Schizosaccharomyces pombe les1 (Nuclear bridge Ish domain protein les1)

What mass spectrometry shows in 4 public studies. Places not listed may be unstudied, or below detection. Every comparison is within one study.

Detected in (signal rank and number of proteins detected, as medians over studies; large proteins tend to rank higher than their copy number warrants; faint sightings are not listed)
• cultured cells: #1100 of 2400 (3 studies, 1000 to 1600)

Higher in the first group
• thiamine (3 h, slp1 repression) vs no thiamine (3 h) — fission yeast p41-nmt1:slp1 cells grown in EMM — 2.7-fold (n=4)
• phosphate-free medium for 4 h vs before starvation — Schizosaccharomyces pombe whole-cell lysates — 1.3-fold
• phosphate-free medium for 8 h vs before starvation — Schizosaccharomyces pombe whole-cell lysates — 1.5-fold
• phosphate-free medium for 12 h vs before starvation — Schizosaccharomyces pombe whole-cell lysates — 1.8-fold
• phosphate-free medium for 24 h vs before starvation — Schizosaccharomyces pombe whole-cell lysates — 2.2-fold